# UNC-45-miniTurbo proximity labelling versus free TurboID in Caenorhabditis elegans body wall muscle

UNC-45 is a myosin-directed chaperone needed for assembly of thick filaments in muscle. Worms expressing UNC-45 fused to the biotin ligase miniTurbo in body wall muscle were compared with worms expressing unfused TurboID in the same cells. Biotinylated proteins were captured from whole-worm lysates with streptavidin. Because unfused TurboID labels muscle cytoplasm broadly, this comparison picks out proteins specifically near UNC-45.

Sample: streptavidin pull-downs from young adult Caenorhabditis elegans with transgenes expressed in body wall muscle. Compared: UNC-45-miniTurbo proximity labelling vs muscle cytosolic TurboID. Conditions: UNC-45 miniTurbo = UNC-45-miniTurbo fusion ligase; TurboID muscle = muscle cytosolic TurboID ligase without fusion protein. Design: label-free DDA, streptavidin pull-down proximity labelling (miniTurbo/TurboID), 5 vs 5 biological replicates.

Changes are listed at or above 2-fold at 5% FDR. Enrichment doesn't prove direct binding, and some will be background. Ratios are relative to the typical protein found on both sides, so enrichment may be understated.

Of 1735 proteins tested, 70 were enriched.

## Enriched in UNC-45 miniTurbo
gene name,name,fold change,consistent replicates
myo-3,Myosin-3,3×,5/5
unc-54,Myosin-4,2.4×,5/5

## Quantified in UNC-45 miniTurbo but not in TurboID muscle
gene name,protein,replicates detected
hsp-16.1,Heat shock protein Hsp-16.1/Hsp-16.11,5/5
nubp-1,Cytosolic Fe-S cluster assembly factor NUBP1 homolog,4/5
hsp-16.41,Heat shock protein Hsp-16.41,5/5
hsp-16.48,Heat shock protein Hsp-16.48/Hsp-16.49,5/5
hsp-16.2,Heat shock protein hsp-16.2,5/5
pezo-1,Piezo-type mechanosensitive ion channel component 1,4/5
WBGene00016918,Thyroglobulin type-1 domain-containing protein,5/5
WBGene00013804,,5/5
WBGene00003826,NOT2_3_5 domain-containing protein,4/5
WBGene00013857,,4/5
cyk-7,Cytokinesis defective protein 7,4/5
cpr-4,Cathepsin B-like cysteine proteinase 4,4/5
WBGene00012928,AMPKBI domain-containing protein,5/5
dnpp-1,Aspartyl aminopeptidase,5/5
mrps-31,Small ribosomal subunit protein mS31,4/5
WBGene00002228,Kinesin motor domain-containing protein,4/5
sgk-1,Serine/threonine-protein kinase sgk-1,4/5
rod-1,Kinetochore-associated protein rod-1,4/5
WBGene00016124,,5/5
WBGene00019465,PlsC domain-containing protein,5/5
coq-4,"Ubiquinone biosynthesis protein coq-4, mitochondrial",5/5
pfd-2,Prefoldin subunit 2,5/5
sptl-2,Serine palmitoyltransferase 2,5/5
F46F11.1,Inositol hexakisphosphate and diphosphoinositol-pentakisphosphate kinase,5/5
ctsa-1.2,Serine carboxypeptidase ctsa-1.2,4/5
WBGene00003598,,5/5
WBGene00019199,,4/5
arx-4,Probable actin-related protein 2/3 complex subunit 2,5/5
WBGene00007001,Tr-type G domain-containing protein,4/5
WBGene00005002,Saposin B-type domain-containing protein,4/5
WBGene00016139,,5/5
WBGene00012386,SEC7 domain-containing protein,4/5
WBGene00001647,Glucosamine 6-phosphate N-acetyltransferase,4/5
WBGene00008385,,5/5
F59B2.3,N-acetylglucosamine-6-phosphate deacetylase,5/5
Y39A1A.21,ATP synthase subunit C lysine N-methyltransferase,5/5
R12E2.11,Orotate phosphoribosyltransferase,4/5
F37A4.1,Uncharacterized protein F37A4.1,5/5
WBGene00012911,PlsC domain-containing protein,4/5
ZK370.4,Patatin-like phospholipase domain-containing protein ZK370.4,5/5
WBGene00018823,,4/5
tps-2,"Alpha,alpha-trehalose-phosphate synthase [UDP-forming] 2",4/5
ufd-3,Ubiquitin fusion degradation protein 3 homolog,4/5
henn-1,Small RNA 2'-O-methyltransferase,4/5
mix-1,Mitotic chromosome and X-chromosome-associated protein mix-1,4/5
WBGene00019823,,5/5
WBGene00021829,,4/5
WBGene00004927,PX domain-containing protein,5/5
WBGene00014176,DUF155 domain-containing protein,4/5
emb-30,Abnormal embryogenesis protein 30,4/5
WBGene00011489,,5/5
cul-2,Cullin-2,5/5
gstk-1,Glutathione S-transferase kappa 1,4/5
WBGene00007588,,5/5
tap-1,TGF-beta-activated kinase 1 and MAP3K7-binding protein 1,5/5
WBGene00022361,DUF2428 domain-containing protein,5/5
ran-4,Probable nuclear transport factor 2,4/5
WBGene00008254,,4/5
txdc-9,Thioredoxin domain-containing protein 9,4/5
WBGene00021702,Tyrosine-protein phosphatase,4/5
WBGene00001215,BRO1 domain-containing protein,5/5
WBGene00022087,,5/5
WBGene00017800,,4/5
WBGene00016650,UBR-type domain-containing protein,5/5
B0464.6,Uncharacterized protein B0464.6,4/5
aos-1,SUMO-activating enzyme subunit aos-1,4/5
let-413,Protein Scribble homolog let-413,5/5
WBGene00006839,,4/5

Above the general muscle background labelled by free TurboID, the myosin heavy chains MYO-3 and UNC-54 are raised, and four small heat shock proteins of the HSP-16 family were detected only with the UNC-45 fusion. miniTurbo and TurboID differ in labelling activity, so modest differences between them need caution.